Title: TG 42:2

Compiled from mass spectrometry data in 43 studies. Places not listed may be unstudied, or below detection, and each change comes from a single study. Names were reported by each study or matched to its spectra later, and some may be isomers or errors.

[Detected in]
• blood plasma (Homo sapiens): 11 studies
• blood serum (Homo sapiens): 4 studies
• liver (Mus musculus): 4 studies
• subcutaneous adipose tissue (Homo sapiens): 2 studies
• lung airways (Mus musculus): 2 studies
• blood plasma (Rattus norvegicus): 2 studies
• eggs (Aedes albopictus): 1 study
• Huh-7 Lok cells (Homo sapiens): 1 study
• K562 cells (Homo sapiens): 1 study
• visceral adipose tissue (Homo sapiens): 1 study
• liver (Homo sapiens): 1 study
• hepatocytes (Homo sapiens): 1 study
• stool (Homo sapiens): 1 study
• aortic valve (Homo sapiens): 1 study
• skeletal muscle (Mus musculus): 1 study
• sciatic nerve (Mus musculus): 1 study
• kidney (Mus musculus): 1 study
• ear skin (Mus musculus): 1 study
• heart (Mus musculus): 1 study
• blood serum (Mus musculus): 1 study
• inguinal adipose tissue (Mus musculus): 1 study
• perigonadal adipose tissue (Mus musculus): 1 study
• MC38 tumor (Mus musculus): 1 study
• visceral adipose tissue (Mus musculus): 1 study
• feces (Mus musculus): 1 study
• supraspinatus muscle (Rattus norvegicus): 1 study
• distal colon (Rattus norvegicus): 1 study
• colon (Rattus norvegicus): 1 study
• intestinal neoplasm (Rattus norvegicus): 1 study
• blood serum (Rattus norvegicus): 1 study

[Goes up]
• calcific vs mildly diseased section [bicuspid aortic valve tissue from male patients with fibro-calcific aortic valve disease]: 4.7x (n=4)
• 2 h after GLA-rich meal vs fasting baseline [blood plasma of healthy adults in a meal-challenge crossover study]: 48x (n=22)
• 2 h after control fat meal vs fasting baseline [blood plasma of healthy adults in a meal-challenge crossover study]: 47x (n=20)
• 2 h vs 0 h after a control-fat meal [blood plasma of healthy adult volunteers]: 31x (n=20)
• 4 h vs 0 h after a control-fat meal [blood plasma of healthy adult volunteers]: 20x (n=20)
• 2 h vs 0 h after a gamma-linolenic acid (borage oil) meal [blood plasma of healthy adult volunteers]: 43x (n=22)
• 4 h vs 0 h after a gamma-linolenic acid (borage oil) meal [blood plasma of healthy adult volunteers]: 26x (n=22)
• 2 h after control fat meal vs before the meal [blood plasma of healthy adults]: 33x (n=20)
• 4 h after control fat meal vs before the meal [blood plasma of healthy adults]: 21x (n=20)
• 2 h after GLA-rich borage oil meal vs before the meal [blood plasma of healthy adults]: 39x (n=22)
• 4 h after GLA-rich borage oil meal vs before the meal [blood plasma of healthy adults]: 23x (n=22)
• 2 h vs 0 h after control fat meal [blood plasma of healthy adults]: 34x (n=20)
• 4 h vs 0 h after control fat meal [blood plasma of healthy adults]: 22x (n=20)
• 2 h vs 0 h after gamma-linolenic acid fat meal [blood plasma of healthy adults]: 41x (n=22)
• 4 h vs 0 h after gamma-linolenic acid fat meal [blood plasma of healthy adults]: 24x (n=22)
• 2 h vs 0 h after a control fat meal [blood plasma of healthy adults]: 16x (n=20)
• 2 h vs 0 h after a gamma-linolenic acid-rich fat meal [blood plasma of healthy adults]: 28x (n=22)
• 2 h after GLA fat meal vs baseline [blood plasma of healthy adult volunteers]: 190x (n=22)
• 4 h after GLA fat meal vs baseline [blood plasma of healthy adult volunteers]: 110x (n=22)
• 2 h after control fat meal vs baseline [blood plasma of healthy adult volunteers]: 230x (n=20)
• 4 h after control fat meal vs baseline [blood plasma of healthy adult volunteers]: 150x (n=20)
• 2 h vs 0 h after control fat meal [blood plasma of healthy adult humans]: 170x (n=20)
• 4 h vs 0 h after control fat meal [blood plasma of healthy adult humans]: 100x (n=20)
• 2 h vs 0 h after gamma-linolenic acid fat meal [blood plasma of healthy adult humans]: 130x (n=22)
• 4 h vs 0 h after gamma-linolenic acid fat meal [blood plasma of healthy adult humans]: 77x (n=22)
• 2 h after control fat meal vs before the meal [blood plasma of healthy adults]: 260x (n=20)
• 4 h after control fat meal vs before the meal [blood plasma of healthy adults]: 160x (n=20)
• 2 h after GLA-rich borage oil meal vs before the meal [blood plasma of healthy adults]: 250x (n=22)
• 4 h after GLA-rich borage oil meal vs before the meal [blood plasma of healthy adults]: 140x (n=22)
• 4 h after gamma-linolenic acid (borage oil) meal vs before the meal [blood plasma of healthy adults]: 19x (n=22)
• lauric acid-rich diet vs normal chow, both with vehicle [plasma of female mice with experimental autoimmune encephalomyelitis]: 390x (n=9)
• after meal vs before meal, high-fat diet [blood plasma of rats fed a high-fat diet]: 3.9x (n=10)
• ozone vs filtered air, saline-sensitized [microdissected lung airways of adult male BALB/c mice]: 2x (n=8)
• 10 days after rotator cuff tear vs before tear [left supraspinatus muscle of rats]: 5.5x (n=5)
• 30 days after rotator cuff tear vs before tear [left supraspinatus muscle of rats]: 7.6x (n=5)
• 60 days after rotator cuff tear vs before tear [left supraspinatus muscle of rats]: 31x (n=5)
• obese vs lean, visceral depot [visceral white adipose tissue pools from humans]: 1.9x (n=3)

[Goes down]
• 1 month vs baseline on the Ornish diet [plasma of obese postmenopausal breast cancer survivors on the Ornish diet weight-loss program]: 5.4x (n=10)
• 6 months vs baseline on the Ornish diet [plasma of obese postmenopausal breast cancer survivors on the Ornish diet weight-loss program]: 5.9x (n=10)
• high-fat diet vs low-fat control diet, before meal [blood plasma of rats fed a high-fat diet vs blood plasma of rats fed a low-fat control diet]: 2.2x (n=10)
• fish oil vs no fish oil, both with AOM [colon of rats]: 2.9x (n=3)
• Spade vs wild type at 10 weeks [ear skin of mice at 10 weeks of age]: 3.8x (n=3)
• house dust mite sensitization vs saline, filtered air [microdissected lung airways of adult male BALB/c mice]: 1.6x (n=8)
• high fat diet vs control diet [visceral adipose tissue of C57BL/6 mice bearing MC38 tumors]: 1.8x (n=5)